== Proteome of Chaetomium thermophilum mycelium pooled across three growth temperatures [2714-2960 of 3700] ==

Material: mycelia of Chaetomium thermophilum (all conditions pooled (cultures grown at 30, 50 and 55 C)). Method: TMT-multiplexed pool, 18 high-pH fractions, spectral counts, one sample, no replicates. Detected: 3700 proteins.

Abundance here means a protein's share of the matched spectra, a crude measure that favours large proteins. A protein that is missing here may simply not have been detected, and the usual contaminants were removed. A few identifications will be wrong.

gene name,protein id,description,amount (ppm)
CTHT_0033710,G0S5V0,RNA recognition motif-containing protein,88
CTHT_0062830,G0SE83,Btz domain-containing protein,88
CTHT_0033160,G0S5J3,Protein HGH1 homolog,88
CTHT_0023210,G0S4R0,Peroxisomal biogenesis factor 3-like protein,88
CTHT_0031500,G0S4M1,DAGKc domain-containing protein,88
CTHT_0039490,G0S4A6,AP complex subunit beta,88
CTHT_0022410,G0S435,60S ribosome subunit biogenesis protein NIP7,88
CTHT_0020850,G0S3F7,"Endo-1,5-alpha-L-arabinanase A",88
CTHT_0020120,G0S390,Vps41 beta-propeller domain-containing protein,88
CTHT_0014120,G0S1M4,RNA binding protein,88
CTHT_0059380,G0SER0,Uncharacterized protein,88
CTHT_0011720,G0S0Y9,Protein kinase domain-containing protein,88
CTHT_0062480,G0SE54,Putative GTPase activating protein,88
CTHT_0069670,G0SHD8,WD40 repeat-containing protein,88
CTHT_0065420,G0SG85,Uncharacterized protein,88
CTHT_0009620,G0S0D4,Mitochondrial ATPase complex subunit ATP10,88
CTHT_0070800,G0SFH1,Membrane protein (Ptm1)-like protein,88
CTHT_0059630,G0SET4,mRNA export factor MEX67,88
CTHT_0018580,G0S2V1,Uncharacterized protein,88
CTHT_0019770,G0S359,Small ribosomal subunit protein mS37,88
CTHT_0014200,G0S1N1,Choline kinase-like protein,88
CTHT_0066470,G0SGI7,Rhomboid family membrane protein,88
CTHT_0067470,G0SGT2,Karyogamy protein,88
CTHT_0002900,G0RZG7,RNA polymerase II assembly factor Rtp1 C-terminal domain-containing protein,88
CTHT_0003400,G0RZL7,Uncharacterized protein,88
CTHT_0007450,G0RYP8,Mitochondrial escape protein 2,88
CTHT_0021750,G0S3M1,DNA-directed RNA polymerase II subunit RPB9-like zinc ribbon domain-containing protein,88
CTHT_0014560,G0S1R7,PARP-type domain-containing protein,88
CTHT_0031490,G0S4M0,t-SNARE coiled-coil homology domain-containing protein,88
CTHT_0068620,G0SH42,Uncharacterized protein,88
CTHT_0058170,G0SCR6,Zinc finger domain-containing protein,88
CTHT_0057660,G0SCL5,Mediator of RNA polymerase II transcription subunit 14,88
CTHT_0048580,G0SB19,Delta 8-(E)-sphingolipid desaturase,88
ALG13,G0S9I9,UDP-N-acetylglucosamine transferase subunit ALG13,88
CTHT_0002980,G0RZH5,Histone H3,88
CTHT_0017700,G0S2L8,"Dol-P-Man:Man(5)GlcNAc(2)-PP-Dol alpha-1,3-mannosyltransferase",88
CTHT_0063440,G0SEE3,Mitochondrial import inner membrane translocase subunit TIM50,75
CTHT_0068150,G0SGZ9,Uncharacterized protein,75
CTHT_0065700,G0SGB2,Uncharacterized protein,75
CTHT_0070900,G0SFI0,Mitochondrial import inner membrane translocase subunit,75
CTHT_0063030,G0SEA2,Uncharacterized protein,75
CTHT_0049540,G0SBA7,Pectate lyase,75
CTHT_0054490,G0SBR3,RRM domain-containing protein,75
CTHT_0056760,G0SCC8,Putative fkbp12-associated protein,75
CTHT_0051880,G0SDI2,"Succinate dehydrogenase assembly factor 2, mitochondrial",75
CTHT_0053420,G0SDY2,Cystathionine beta-synthase-like protein,75
CTHT_0020470,G0S3C0,FAD-binding domain-containing protein,75
CTHT_0056310,G0SC85,Phospholipase C-like protein,75
DUO1,G0SAN7,DASH complex subunit DUO1,75
CTHT_0041600,G0SAA7,VOC domain-containing protein,75
CTHT_0045180,G0S9B0,Trafficking protein particle complex subunit 2-like protein,75
CTHT_0040230,G0S8T1,WSC domain-containing protein,75
CTHT_0029200,G0S832,Nucleolar protein 16,75
CTHT_0025130,G0S5Q8,Dihydrofolate reductase,75
CTHT_0031970,G0S4X1,Putative pre-mRNA polyadenylation factor,75
CTHT_0010400,G0S0L1,Secretory phospholipase A2,75
CTHT_0006410,G0RYE5,DUF2470 domain-containing protein,75
CTHT_0017220,G0S2H2,Uncharacterized protein,75
CTHT_0041460,G0SA95,C2H2-type domain-containing protein,75
CTHT_0037120,G0S7Q0,37S ribosomal protein S12-like protein,75
CTHT_0042860,G0SAN0,DNA replication ATP-dependent helicase/nuclease DNA2,75
CTHT_0051560,G0SDF1,Thioredoxin-like fold domain-containing protein,75
CTHT_0028250,G0S7I4,Protein transport protein SEC22,75
CTHT_0007130,G0RYL6,Enoyl-CoA hydratase-like protein,75
CTHT_0011960,G0S112,Urea transport protein,75
CTHT_0010550,G0S0M5,Mitochondrial ribosomal protein s24-like protein,75
CTHT_0009080,G0S081,Ribosome biogenesis protein NSA2 homolog,75
CTHT_0009050,G0S078,Large ribosomal subunit protein bL21m,75
CTHT_0008030,G0RZY1,SH3 domain-containing protein,75
CTHT_0003330,G0RZL0,Small nuclear ribonucleoprotein Sm D1,75
CTHT_0002540,G0RZD1,Uncharacterized protein,75
CTHT_0000850,G0RYW8,"Succinate dehydrogenase assembly factor 4, mitochondrial",75
CTHT_0004540,G0RXW6,Putative transporter protein,75
CTHT_0023150,G0S4Q4,DNA-directed RNA polymerase-like protein,75
CTHT_0006220,G0RYC7,Uncharacterized protein,75
CTHT_0046990,G0S9S5,Methyltransferase domain-containing protein,75
CTHT_0003950,G0RZR9,lytic cellulose monooxygenase (C4-dehydrogenating),75
CTHT_0010960,G0S0R4,SCP / tpx-1 / ag5 / PR-1 / sc7 family of extracellular domain-containing protein,75
CTHT_0021480,G0S3J5,Serine/threonine-protein kinase RIO1,75
CTHT_0022880,G0S4H8,Hydroxyacyl-thioester dehydratase-like protein,75
CTHT_0025170,G0S5R2,Hydrolase-like protein,75
CTHT_0027230,G0S6X7,SH3 domain-containing protein,75
CTHT_0052290,G0SDM3,Deoxycytidylate deaminase,75
CTHT_0034820,G0S6G3,Ankyrin repeat-containing protein,75
CTHT_0024940,G0S5N9,Ribosomal protein L1-like protein,75
CTHT_0043190,G0SAR2,Uncharacterized protein,75
CTHT_0012680,G0S183,Roadblock/LAMTOR2 domain-containing protein,75
CTHT_0017850,G0S2N3,Circumsporozoite protein,75
CTHT_0030950,G0S472,Uncharacterized protein,75
CTHT_0022020,G0S3Z9,Dienelactone hydrolase domain-containing protein,75
CTHT_0053880,G0SBK3,Protein phosphatase methylesterase 1,75
CTHT_0033030,G0S5I0,Mob1 family protein,75
CTHT_0018180,G0S2R4,mRNA-capping enzyme subunit beta,75
CTHT_0010000,G0S0H1,Enzyme regulator-like protein,75
CTHT_0073680,G0SHX2,SPRY domain-containing protein,75
CTHT_0067930,G0SGX7,Receptor-like protein,75
CTHT_0065620,G0SGA4,Mannosyltransferase-like protein,75
CTHT_0044540,G0S948,FAD dependent oxidoreductase domain-containing protein,75
CTHT_0054990,G0SBW1,Uncharacterized protein,75
CTHT_0054910,G0SBV3,MIP18 family-like domain-containing protein,75
CTHT_0049730,G0SBC4,CENP-V/GFA domain-containing protein,75
CTHT_0004280,G0RZU9,Homoserine O-acetyltransferase-like protein,75
CTHT_0000410,G0RXU4,NADH dehydrogenase (Ubiquinone)-like protein,75
CTHT_0007120,G0RYL5,Kinase,75
CTHT_0044250,G0S921,VHS domain-containing protein,75
CTHT_0043430,G0S8U3,"Carboxy-cis,cis-muconate cyclase-like protein",75
CTHT_0035280,G0S6R0,Zinc finger domain-containing protein,75
CTHT_0033040,G0S5I1,CobW/HypB/UreG nucleotide-binding domain-containing protein,75
CTHT_0062900,G0SE90,U3 small nucleolar ribonucleoprotein protein IMP4,75
CTHT_0002080,G0RZ86,DNA-directed RNA polymerase subunit beta,75
CTHT_0010410,G0S0L2,TPR domain protein,75
CTHT_0035920,G0S727,Uncharacterized protein,75
CTHT_0039770,G0S4D3,Synthetase-like protein,75
CTHT_0041220,G0SA71,Putative cell differentiation protein,75
CTHT_0012140,G0S129,PH-response regulator protein palI/RIM9,75
CTHT_0022340,G0S429,Putative sequence-specific DNA binding protein,75
CTHT_0061860,G0SFF5,GTPase activator-like protein,75
MTR3,P0CT46,Exosome complex component MTR3,75
CTHT_0067270,G0SGR3,F-box domain-containing protein,75
MED5,G0SGD2,Mediator of RNA polymerase II transcription subunit 5,75
CTHT_0060570,G0SF26,Uncharacterized protein,75
CTHT_0048370,G0SAZ8,Phospholipid:diacylglycerol acyltransferase-like protein,75
CTHT_0017400,G0S2J0,Grh/CP2 DB domain-containing protein,75
CTHT_0005100,G0RY20,Uncharacterized protein,75
CTHT_0003780,G0RZQ3,NAD-dependent epimerase/dehydratase domain-containing protein,75
CTHT_0008740,G0S049,Type 1 phosphatases regulator,75
CTHT_0010520,G0S0M3,chitinase,75
CTHT_0010540,G0S0M4,NAD(P)H-hydrate epimerase,75
CTHT_0011080,G0S0S6,RNA helicase (Ski2)-like protein,75
CTHT_0014030,G0S1L5,Uncharacterized protein,75
CTHT_0013790,G0S1J2,Uncharacterized protein,75
CTHT_0014910,G0S1V0,Acyl-CoA thioesterase-like protein,75
CTHT_0015940,G0S245,Large ribosomal subunit protein uL30m,75
SPC34,G0S2A3,DASH complex subunit SPC34,75
CTHT_0018690,G0S2W2,Phosphoglycerate mutase-like protein,75
CTHT_0019940,G0S373,DUF7143 domain-containing protein,75
CTHT_0039170,G0S3X0,Mitochondrial K+-H+ exchange-related-domain-containing protein,75
CTHT_0021930,G0S3Z0,Carboxylic ester hydrolase,75
CTHT_0032650,G0S588,Putative transcription factor kapC,75
CTHT_0025150,G0S5R0,Pre-rRNA-processing protein RIX1,75
CTHT_0026170,G0S6B6,HMG box domain-containing protein,75
CTHT_0065200,G0SG65,GH18 domain-containing protein,75
CTHT_0017330,G0S2I3,LCCL domain-containing protein,75
CTHT_0015750,G0S226,Glutamate decarboxylase,75
CTHT_0015530,G0S207,Nitrilase-like protein,75
CTHT_0048610,G0SB22,Uncharacterized protein,75
CTHT_0022570,G0S4E9,NCT transcriptional regulatory complex subunit A,75
CTHT_0023720,G0S514,Phosphoinositide phospholipase C,75
CTHT_0032790,G0S5F6,dolichyl-phosphate beta-glucosyltransferase,75
CTHT_0073600,G0SHW4,GID complex catalytic subunit 2,75
CTHT_0074650,G0SI63,EKC/KEOPS complex subunit CGI121,75
CTHT_0061580,G0SFC7,Putative F-box protein,75
CTHT_0062530,G0SE58,Putative microtubule motor protein,75
CTHT_0049090,G0SB68,Glycosyl transferase CAP10 domain-containing protein,75
CTHT_0049050,G0SB64,Putative ARF guanyl-nucleotide exchange factor,75
CTHT_0043150,G0SAQ8,2-dehydropantoate 2-reductase,75
CTHT_0041450,G0SA94,Putative transcription initiation factor,75
CTHT_0010060,G0S0H7,Pre-mRNA splicing protein,75
CTHT_0012170,G0S132,Uncharacterized protein,75
CTHT_0038960,G0S3U9,FAR1 domain-containing protein,75
CTHT_0022910,G0S4I1,Putative sister chromatid cohesion protein,75
CTHT_0023500,G0S4T9,Protein kinase domain-containing protein,75
CTHT_0034240,G0S655,Cystathionine beta-lyase,75
CTHT_0028670,G0S7S7,Pre-mRNA-splicing factor CWC2,75
CTHT_0029400,G0S852,polynucleotide adenylyltransferase,75
CTHT_0052690,G0SDR2,SET domain-containing protein,75
CTHT_0070880,G0SFH8,Synaptobrevin,75
CTHT_0040490,G0S9Z9,SGF29 C-terminal domain-containing protein,75
CTHT_0044910,G0S984,Putative leucine-rich protein,75
CTHT_0007930,G0RZX1,Inositol or phosphatidylinositol phosphatase-like protein,75
CTHT_0070050,G0SHH6,DUF1941 family protein,75
CTHT_0036780,G0S7L7,HTH CENPB-type domain-containing protein,75
CTHT_0027390,G0S745,Dehydrogenase-like protein,75
CTHT_0012790,G0S194,Putative sequence-specific DNA binding protein,75
CTHT_0035720,G0S708,Carboxypeptidase-like protein,75
CTHT_0045130,G0S9A5,GOLD domain-containing protein,75
CTHT_0035840,G0S719,BHLH domain-containing protein,75
CTHT_0027170,G0S6X1,Uncharacterized protein,75
CTHT_0015160,G0S1X3,DUF895 domain membrane protein,75
CTHT_0068520,G0SH33,Thioesterase-like protein,75
CTHT_0006720,G0RYH6,Uncharacterized protein,75
CTHT_0046300,G0S9L3,GPI anchored serine-threonine rich protein,75
CTHT_0070530,G0SHM2,Uncharacterized protein,75
CTHT_0074730,G0SI71,Uncharacterized protein,75
CTHT_0042060,G0SAF2,VOC domain-containing protein,75
CTHT_0004930,G0RY03,Gag1-like clamp domain-containing protein,75
CTHT_0074010,G0SI03,Copper acquisition factor BIM1-like domain-containing protein,75
CTHT_0006120,G0RYB7,Myb-like domain-containing protein,75
CTHT_0005830,G0RY89,tRNA wybutosine-synthesizing protein 4,75
CTHT_0007200,G0RYM3,Putative peroxisomal membrane protein,75
CTHT_0008230,G0S001,VLRF1 domain-containing protein,75
CTHT_0008140,G0RZZ2,NADH-ubiquinone oxidoreductase 9.5 kDa subunit,75
CTHT_0043090,G0SAQ2,Uncharacterized protein,75
CTHT_0027340,G0S6Y7,Protein yippee-like,75
CTHT_0026100,G0S6A9,Saccharopine dehydrogenase NADP binding domain-containing protein,75
CTHT_0067820,G0SGW6,Cytochrome c oxidase subunit 7,75
CTHT_0034230,G0S654,Membrane-spanning ATPase-like protein,75
CTHT_0025460,G0S5Z4,Uncharacterized protein,75
CTHT_0033540,G0S5T4,Vacuolar membrane-associated protein IML1,75
CTHT_0070780,G0SFH0,GPI inositol-deacylase winged helix domain-containing protein,75
CTHT_0023960,G0S537,Uncharacterized protein,75
CTHT_0023040,G0S4P3,Tetratricopeptide repeat protein 1,75
CTHT_0016280,G0S279,RAD50-interacting protein 1,75
CTHT_0016240,G0S275,Tyrosine-protein phosphatase-like protein,75
CTHT_0015200,G0S1X6,Bromo domain-containing protein,75
CTHT_0014830,G0S1U3,THIF-type NAD/FAD binding fold domain-containing protein,75
MED17,G0S1R5,Mediator of RNA polymerase II transcription subunit 17,75
CTHT_0014290,G0S1P0,Rab proteins geranylgeranyltransferase,75
CTHT_0010860,G0S0Q4,Hydrolase-like protein,75
CTHT_0010250,G0S0J6,1-phosphatidylinositol 4-kinase,75
CTHT_0008960,G0S071,Exonuclease domain-containing protein,75
CTHT_0068410,G0SH23,Acyltransferase-like protein,75
CTHT_0068220,G0SH05,Glutathione S-transferase-like protein,75
CTHT_0065950,G0SGD7,JmjC domain-containing protein,75
CTHT_0036240,G0S7B3,Galactose-1-phosphate uridylyltransferase,75
CTHT_0032720,G0S595,AAA+ ATPase domain-containing protein,75
CTHT_0069270,G0SHA1,tRNA-intron lyase,75
CTHT_0067380,G0SGS4,Uncharacterized protein,75
CTHT_0064890,G0SG35,Uncharacterized protein,75
HT_0061110,G0SF80,Ribosome production factor 2 homolog,75
CTHT_0063650,G0SEG3,Uncharacterized protein,75
CTHT_0051690,G0SDG4,Threo-3-hydroxyaspartate ammonia-lyase-like protein,75
CTHT_0055700,G0SC29,Ribosome assembly protein 4,75
CTHT_0036010,G0S736,Phytocyanin domain-containing protein,75
NCS2,G0SFJ9,Cytoplasmic tRNA 2-thiolation protein 2,75
CTHT_0035710,G0S707,Thiaminase-2/PQQC domain-containing protein,75
CTHT_0026910,G0S6U5,Putative universal stress protein,75
CTHT_0029930,G0S8H8,Protein YIP,75
CTHT_0053050,G0SDU7,Zinc finger domain-containing protein,75
CTHT_0060800,G0SF49,Putative clathrin binding protein,75
CTHT_0063770,G0SEH5,Sphingolipid delta(4)-desaturase,75
CTHT_0034700,G0S6F2,Chloride channel protein,75
CTHT_0053680,G0SBI3,Velvet domain-containing protein,75
CTHT_0047690,G0SAT3,GPI transamidase component PIG-S-like protein,75
CTHT_0058970,G0SD00,Rhodopsin family protein,75
CTHT_0058430,G0SCU2,Bola-like protein,75
CTHT_0055180,G0SBX9,RNA recognition motif-containing protein,75
CTHT_0054280,G0SBP2,Large ribosomal subunit protein mL53,75
CTHT_0053940,G0SBK8,Putative transcriptional activator hap3 protein,75
CTHT_0015300,G0S1Y5,Putative heme binding protein,63
CTHT_0014460,G0S1Q7,"Cytochrome c oxidase assembly protein COX16, mitochondrial",63
CTHT_0012350,G0S150,FAD dependent oxidoreductase domain-containing protein,63
CTHT_0012230,G0S138,phosphoadenylyl-sulfate reductase (thioredoxin),63
CTHT_0021380,G0S3I5,Uncharacterized protein,63
CTHT_0014720,G0S1T2,NAD(P)-binding protein,63
CTHT_0029070,G0S819,Xylanolytic transcriptional activator regulatory domain-containing protein,63
CTHT_0044550,G0S949,Uncharacterized protein,63